**SEPTIN2 Septin-2 in Homo sapiens (entries 1 to 272 of 1362)**

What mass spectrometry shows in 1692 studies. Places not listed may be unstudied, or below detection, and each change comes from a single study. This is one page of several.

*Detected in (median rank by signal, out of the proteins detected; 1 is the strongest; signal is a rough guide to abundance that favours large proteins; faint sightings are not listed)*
- glioblastoma tumor — rank 62 of 3100 (1 study)
- lentoid bodies — rank 120 of 8700 (1 study)
- differentiated neural progenitor cells — rank 110 of 5900 (1 study)
- high-grade glioma — rank 90 of 3500 (2 studies, 81 to 98)
- iPSC-derived cardioids — rank 110 of 4600 (1 study)
- LGG275 astrocytoma cells — rank 120 of 5300 (1 study)
- HFE145 cells — rank 86 of 2400 (1 study)
- dental pulp stem cells — rank 130 of 4400 (1 study)
- hepatic progenitor cells — rank 110 of 3400 (1 study)
- MKN45 cells — rank 96 of 2400 (1 study)
- brainstem — rank 130 of 4000 (1 study)
- skin-derived mast cells — rank 130 of 4100 (1 study)
- perirhinal cortex — rank 150 of 4900 (1 study)
- olfactory bulb — rank 120 of 3000 (2 studies, 99 to 140)
- induced hepatocytes — rank 170 of 5900 (1 study)
- entorhinal cortex — rank 160 of 4800 (1 study)
- dermal fibroblasts — rank 170 of 5300 (10 studies, middle half 160 to 260)
- HFFF2 cells — rank 190 of 6700 (1 study)
- MD55A3 cells — rank 210 of 7700 (1 study)
- fibroblasts (Homo sapiens with Murine respirovirus) — rank 200 of 7300 (1 study)
- placenta barrier model — rank 200 of 7000 (1 study)
- QH cells — rank 150 of 3500 (1 study)
- SU-DIPGXIII cells — rank 130 of 2600 (1 study)
- olfactory neuroepithelial cells — rank 140 of 2900 (1 study)
- cardiac fibroblasts — rank 150 of 3200 (2 studies, 140 to 160)
- HFFF-TERT fibroblasts — rank 220 of 6900 (2 studies, 190 to 260)
- HFFF-TERT fibroblasts (Homo sapiens with Vaccinia virus) — rank 220 of 6900 (2 studies, 180 to 260)
- NT2-D1 cells — rank 190 of 4800 (1 study)
- iPSC-derived astrocytes (Homo sapiens with JC polyomavirus) — rank 240 of 7600 (1 study)
- medulla oblongata — rank 150 of 2900 (1 study)
- cultured adipocytes — rank 220 of 6000 (1 study)
- cytotrophoblast progenitor cells — rank 150 of 2900 (1 study)
- brown adipocytes — rank 160 of 3100 (1 study)
- choroid plexus organoids — rank 230 of 6300 (1 study)
- bone marrow mesenchymal stromal cells — rank 200 of 4800 (2 studies, 120 to 280)
- neural progenitor cells — rank 220 of 5700 (5 studies, 160 to 510)
- NUGC-4 cells — rank 140 of 2300 (1 study)
- HMy2.C1R cells — rank 260 of 7700 (1 study)
- patient-derived glioblastoma cells — rank 190 of 4100 (1 study)
- CA1 region of hippocampus — rank 220 of 5300 (1 study)
- hepatocyte-like cells — rank 170 of 3300 (1 study)
- HCA2 fibroblasts — rank 130 of 2000 (1 study)
- coronary artery smooth muscle cells — rank 180 of 3600 (2 studies, 160 to 190)
- hepatic stellate cells — rank 240 of 6400 (1 study)
- mesenchymal stem cells — rank 210 of 4800 (4 studies, 170 to 310)
- ARPE-19 cells — rank 250 of 6600 (2 studies, 230 to 260)
- myoblasts — rank 160 of 2700 (2 studies, 130 to 190)
- iPSC-derived podocytes — rank 180 of 3400 (1 study)
- liver sinusoidal endothelial cells — rank 260 of 6800 (1 study)
- MRC-5 cells (Homo sapiens with Simian adenovirus Y25 with Severe acute respiratory syndrome coronavirus 2) — rank 240 of 5900 (1 study)
- iPSC-derived myoblasts — rank 240 of 5700 (1 study)
- TIG-3 cells — rank 260 of 6700 (1 study)
- pancreatic neuroendocrine neoplasm — rank 270 of 7000 (1 study)
- KGN cells — rank 200 of 4100 (3 studies, 190 to 280)
- adrenal gland — rank 260 of 6300 (3 studies, 240 to 380)
- HFF-1 cells (Homo sapiens with Monkeypox virus) — rank 180 of 3000 (1 study)
- myoblasts (Homo sapiens with Zika virus) — rank 190 of 3300 (1 study)
- hippocampal graft (Homo sapiens with Mus musculus) — rank 290 of 7600 (1 study)
- SK-N-BE(2)-C cells — rank 230 of 4700 (1 study)
- hippocampus — rank 220 of 4100 (4 studies, 92 to 260)
- WI-38 cells — rank 170 of 2500 (1 study)
- dorsolateral prefrontal cortex — rank 190 of 2800 (1 study)
- cerebral organoids — rank 260 of 5400 (9 studies, middle half 190 to 380)
- SK-N-SH cells — rank 200 of 3300 (1 study)
- telencephalic organoids — rank 270 of 5900 (1 study)
- BJ-5ta cells — rank 280 of 6400 (1 study)
- iPSC-derived endothelial cells — rank 290 of 6700 (1 study)
- meibomian gland carcinoma cells — rank 220 of 3800 (1 study)
- mesangial cells — rank 290 of 6800 (1 study)
- lung endothelial cells — rank 330 of 8500 (1 study)
- HUVEC-CS cells — rank 270 of 5900 (1 study)
- iPSC-derived astrocytes — rank 300 of 6800 (4 studies, 89 to 460)
- skin fibroblasts — rank 230 of 3900 (10 studies, middle half 170 to 300)
- pancreatic tumor — rank 260 of 5100 (4 studies, 230 to 360)
- bone marrow mesenchymal stem cells — rank 200 of 2900 (2 studies, 170 to 220)
- SW1990 cells — rank 310 of 7000 (1 study)
- fibroblasts — rank 280 of 5700 (6 studies, 160 to 830)
- Ewing sarcoma cells — rank 320 of 7300 (1 study)
- neural stem cell spheroids — rank 190 of 2600 (1 study)
- brain endothelial cells — rank 350 of 8500 (1 study)
- kidney endothelial cells — rank 350 of 8500 (1 study)
- MRC-5 cells — rank 220 of 3500 (3 studies, 220 to 260)
- brain — rank 240 of 3800 (5 studies, 140 to 370)
- pluripotent stem cell-derived neurons — rank 240 of 4100 (1 study)
- memory T cells — rank 280 of 5500 (1 study)
- ACH-3P cells — rank 200 of 2600 (1 study)
- HFF-1 cells (Homo sapiens with Human betaherpesvirus 5) — rank 270 of 5100 (1 study)
- NCI-H660 cells — rank 370 of 9500 (1 study)
- WM239A cells — rank 320 of 7200 (1 study)
- BLM cells — rank 340 of 7700 (1 study)
- HFF-1 cells — rank 270 of 4700 (4 studies, 170 to 320)
- Hep3B2.1-7 cells — rank 320 of 6600 (1 study)
- SK-N-SH cells (Homo sapiens with West Nile virus) — rank 220 of 3200 (1 study)
- cardiac endothelial cells — rank 360 of 8400 (1 study)
- liver endothelial cells — rank 360 of 8400 (1 study)
- cholangiocytes — rank 340 of 7500 (1 study)
- bone marrow-derived mesenchymal stromal cells — rank 100 of 650 (1 study)
- ACHN cells — rank 230 of 3400 (1 study)
- SK-N-SH cells (Homo sapiens with Japanese encephalitis virus) — rank 220 of 3200 (1 study)
- pancreatic tumor stroma — rank 170 of 1900 (1 study)
- CaOV3 cells — rank 280 of 5000 (1 study)
- NCI-H1650 cells — rank 230 of 3300 (1 study)
- prostate cancer organoids — rank 330 of 7100 (1 study)
- synovial membrane — rank 330 of 7000 (1 study)
- brainstem organoids — rank 220 of 3000 (1 study)
- GAMG cells — rank 330 of 7000 (2 studies, 170 to 500)
- QBI-293 cells — rank 330 of 7000 (1 study)
- double-positive cells — rank 300 of 5800 (1 study)
- thoracic aorta — rank 330 of 6800 (1 study)
- podocytes — rank 210 of 2700 (2 studies, 150 to 270)
- Hs68 cells — rank 140 of 1200 (1 study)
- naive T cells — rank 300 of 5400 (1 study)
- RPTEC/TERT1 cells — rank 230 of 3300 (2 studies, 220 to 250)
- hTERT-BJ-5ta fibroblasts — rank 200 of 2300 (1 study)
- hTERT RPE-1 cells — rank 340 of 7100 (3 studies, 280 to 360)
- kidney organoids — rank 250 of 3800 (2 studies, 210 to 300)
- adipose tissue mast cells — rank 220 of 3000 (1 study)
- trophectoderm stem cells — rank 220 of 3000 (1 study)
- skin mast cells — rank 220 of 2900 (1 study)
- cancer-associated fibroblasts — rank 340 of 6700 (2 studies, 230 to 450)
- glioblastoma — rank 240 of 3200 (7 studies, 100 to 400)
- skeletal muscle myotubes — rank 240 of 3400 (2 studies, 150 to 340)
- white matter — rank 190 of 2000 (6 studies, 95 to 420)
- blood outgrowth endothelial cells — rank 380 of 8300 (1 study)
- NLF cells — rank 250 of 3600 (1 study)
- BJ fibroblasts — rank 210 of 2500 (1 study)
- SNU-423 cells — rank 340 of 6600 (1 study)
- UPMM3 cells — rank 240 of 3200 (1 study)
- premotor cortex — rank 260 of 3700 (1 study)
- vestibular schwannoma — rank 98 of 530 (1 study)
- T2 cells — rank 290 of 4700 (1 study)
- A-498 cells — rank 310 of 5300 (2 studies, 280 to 340)
- placental villi — rank 240 of 3200 (1 study)
- Huh7 cells (Homo sapiens with SARS coronavirus) — rank 340 of 6500 (1 study)
- SK-N-SH cells (Homo sapiens with Severe acute respiratory syndrome coronavirus 2) — rank 290 of 4600 (1 study)
- decidua — rank 190 of 1900 (1 study)
- CD34+ hematopoietic stem/progenitor cells — rank 360 of 7000 (1 study)
- RD cells — rank 380 of 7700 (2 studies, 320 to 440)
- 786-O cells — rank 190 of 1900 (2 studies, 160 to 220)
- ventricular zone — rank 220 of 2600 (1 study)
- BE(2)-C cells — rank 320 of 5400 (2 studies, 260 to 380)
- infrarenal aorta — rank 210 of 2300 (1 study)
- PANC-1 and stellate cell co-culture — rank 200 of 2200 (1 study)
- placental villi (Homo sapiens with Zika virus) — rank 250 of 3200 (1 study)
- SH-SY5Y cells — rank 370 of 7100 (16 studies, middle half 270 to 400)
- substantia nigra — rank 250 of 3200 (4 studies, 180 to 660)
- pancreatic duct-like organoids — rank 320 of 5200 (2 studies, 280 to 360)
- medulloblastoma — rank 390 of 7700 (2 studies, 280 to 500)
- KCNR cells — rank 420 of 8700 (1 study)
- cultured cancer cells — rank 410 of 8300 (1 study)
- stem cell-derived cerebral organoids — rank 330 of 5600 (1 study)
- paraganglioma — rank 260 of 3500 (1 study)
- HFFF-TERT fibroblasts (Homo sapiens with Human betaherpesvirus 5) — rank 380 of 7000 (2 studies, 320 to 440)
- SGBS preadipocytes — rank 230 of 2600 (1 study)
- tumor — rank 360 of 6200 (1 study)
- PNT1A cells — rank 330 of 5300 (1 study)
- frontal lobe — rank 250 of 3000 (1 study)
- stem cell-derived cardiomyocyte aggregates — rank 290 of 4000 (1 study)
- IMR-90 cells — rank 400 of 7500 (1 study)
- glioma stem cells — rank 380 of 7000 (3 studies, 87 to 960)
- HFFF-TERT fibroblasts (Homo sapiens with human cytomegalovirus) — rank 350 of 5800 (1 study)
- differentiated neurons — rank 260 of 3200 (1 study)
- BT40 cells — rank 310 of 4600 (1 study)
- IGROV1 cells — rank 330 of 5200 (1 study)
- glomerulus — rank 190 of 1600 (6 studies, 160 to 1100)
- H292 cells — rank 190 of 1700 (1 study)
- Mast97 cells — rank 430 of 8700 (1 study)
- H4 cells — rank 330 of 5100 (1 study)
- WM-266-4 cells — rank 230 of 2500 (1 study)
- HBEC3-KT cells — rank 320 of 4600 (1 study)
- renal proximal tubular epithelial cells (Homo sapiens with BK polyomavirus) — rank 400 of 7500 (1 study)
- CHLA-266 cells — rank 240 of 2700 (1 study)
- frontal cortex — rank 280 of 3500 (6 studies, 190 to 490)
- AsPC-1 cells — rank 300 of 4000 (3 studies, 250 to 510)
- renal proximal tubular epithelial cells — rank 410 of 7500 (1 study)
- KG-1a cells — rank 360 of 6000 (1 study)
- H226 cells — rank 260 of 3100 (1 study)
- A2780 cells — rank 370 of 6100 (4 studies, 280 to 790)
- endometrial stromal cells — rank 170 of 1300 (1 study)
- testis — rank 290 of 3900 (2 studies, 53 to 540)
- HUVEC — rank 370 of 6000 (7 studies, 320 to 540)
- patient-derived tumoroids — rank 390 of 6600 (1 study)
- KYSE-270 cells — rank 430 of 8300 (1 study)
- pericytes — rank 390 of 6500 (1 study)
- metastatic pancreatic ductal adenocarcinoma tumor — rank 400 of 7000 (1 study)
- Panc-1 cells — rank 360 of 5600 (8 studies, middle half 300 to 420)
- 1321N1 cells — rank 500 of 11000 (1 study)
- LPS141 cells — rank 390 of 6600 (1 study)
- pancreatic tumor epithelium — rank 270 of 3200 (1 study)
- iPSC-derived neurons — rank 400 of 6800 (6 studies, 190 to 780)
- KURAMOCHI cells — rank 340 of 5100 (1 study)
- dermis — rank 230 of 2300 (3 studies, 210 to 340)
- NT2 cells — rank 380 of 6100 (2 studies, 290 to 470)
- limbal epithelial stem cells — rank 320 of 4100 (1 study)
- HMC3 cells — rank 440 of 8100 (2 studies, 260 to 620)
- iris — rank 260 of 2800 (1 study)
- bronchial epithelial cells (Homo sapiens with Severe acute respiratory syndrome-related coronavirus) — rank 360 of 5400 (1 study)
- fibroblasts (Homo sapiens with human cytomegalovirus) — rank 400 of 6600 (1 study)
- pancreatic stroma — rank 220 of 2000 (1 study)
- bronchial epithelial cells (Homo sapiens with Severe acute respiratory syndrome coronavirus 2) — rank 360 of 5400 (1 study)
- SK-N-BE(2) cells — rank 400 of 6600 (2 studies, 280 to 530)
- liver metastasis — rank 420 of 7000 (1 study)
- UPMM2 cells — rank 270 of 3000 (1 study)
- H9 embryonic stem cells — rank 340 of 4600 (1 study)
- ALL-SIL cells — rank 290 of 3300 (1 study)
- dentate gyrus — rank 350 of 4900 (1 study)
- midbrain organoids — rank 330 of 4400 (2 studies, 310 to 360)
- iPSC-derived cardiac cells — rank 420 of 6800 (1 study)
- ovarian tumor — rank 430 of 7300 (3 studies, 390 to 700)
- menstrual blood-derived mesenchymal stem cells — rank 180 of 1300 (1 study)
- 451Lu cells — rank 320 of 4000 (1 study)
- mammary epithelial and breast cancer cell lines — rank 330 of 4300 (1 study)
- SK-MEL-28 cells — rank 430 of 7000 (2 studies, 360 to 500)
- OECM-1 cells — rank 420 of 6700 (1 study)
- teratoma — rank 300 of 3400 (1 study)
- kidney tubular epithelial cells — rank 500 of 9200 (1 study)
- anus — rank 260 of 2600 (1 study)
- LS1034 cells — rank 460 of 7900 (1 study)
- N/TERT keratinocytes — rank 360 of 4700 (1 study)
- SK-MEL-147 cells — rank 460 of 8000 (1 study)
- ovary — rank 310 of 3600 (2 studies, 280 to 350)
- MAST109 cells — rank 490 of 8700 (1 study)
- SCaBER cells — rank 380 of 5400 (1 study)
- iPSC-derived neural cells — rank 480 of 8300 (1 study)
- induced pluripotent stem cells — rank 440 of 7000 (20 studies, middle half 350 to 680)
- cortical organoids — rank 360 of 4800 (5 studies, 200 to 640)
- aortic endothelial cells — rank 410 of 6100 (2 studies, 360 to 460)
- NB1 cells — rank 480 of 8300 (2 studies, 460 to 500)
- NCI-H2030 cells — rank 390 of 5600 (2 studies, 340 to 450)
- occipital cortex — rank 320 of 3800 (1 study)
- sensorimotor cortex — rank 300 of 3200 (1 study)
- cultured breast cell line — rank 440 of 6900 (1 study)
- iPSC-derived neuronal cells — rank 460 of 7600 (1 study)
- myotubes — rank 270 of 2500 (3 studies, 120 to 300)
- MDA-MB-468 cells — rank 400 of 5600 (5 studies, 300 to 650)
- dermal lymphatic endothelial cells — rank 360 of 4600 (1 study)
- NCI-H1975 cells — rank 400 of 5500 (2 studies, 360 to 440)
- lymphoma cell lines — rank 510 of 9100 (1 study)
- lung — rank 300 of 3100 (11 studies, middle half 230 to 430)
- LM3 cells — rank 390 of 5300 (1 study)
- LOUCY cells — rank 330 of 3600 (1 study)
- amygdala — rank 220 of 1700 (1 study)
- ES-2 cells — rank 380 of 4800 (1 study)
- carotid atherosclerotic plaque — rank 300 of 3000 (2 studies, 220 to 380)
- cancer cell lines — rank 450 of 6900 (2 studies, 370 to 530)
- WPMY-1 cells — rank 300 of 3100 (1 study)
- articular chondrocytes — rank 340 of 4000 (2 studies, 290 to 400)
- melanoma — rank 470 of 7300 (3 studies, 400 to 700)
- mitral valve — rank 240 of 1900 (2 studies)
- platelets — rank 310 of 3100 (7 studies, 250 to 470)
- middle temporal gyrus — rank 310 of 3200 (1 study)
- epiretinal membrane — rank 190 of 1200 (1 study)
- C1R cells — rank 260 of 2200 (1 study)
- mobilized peripheral blood CD34+ cells — rank 500 of 8300 (1 study)
- OE33 cells — rank 380 of 4600 (2 studies, 240 to 510)
- lateral ganglionic eminence — rank 160 of 770 (1 study)
- LS180 cells — rank 580 of 11000 (1 study)
- craniopharyngioma — rank 340 of 3600 (1 study)
- testicular peritubular cells — rank 280 of 2600 (2 studies, 220 to 340)
- keratinocytes — rank 360 of 4100 (6 studies, 190 to 700)
- urothelial cells — rank 490 of 7500 (1 study)
- bronchial epithelial cells — rank 340 of 3700 (3 studies, 340 to 660)
- bone marrow mesenchymal progenitor cells — rank 330 of 3500 (1 study)
- iPSC-derived midbrain progenitor cells — rank 460 of 6700 (1 study)
- bone marrow stromal stem cells — rank 350 of 3700 (1 study)
- spleen — rank 320 of 3200 (1 study)
- medulloblastoma tumor — rank 520 of 8300 (1 study)
- medial ganglionic eminence — rank 160 of 760 (1 study)
- parietal cortex — rank 350 of 3700 (1 study)
- RCC4 cells — rank 460 of 6300 (1 study)
- MEL202 R625G-DEG cells — rank 510 of 7900 (1 study)
- rectal cancer — rank 360 of 4000 (1 study)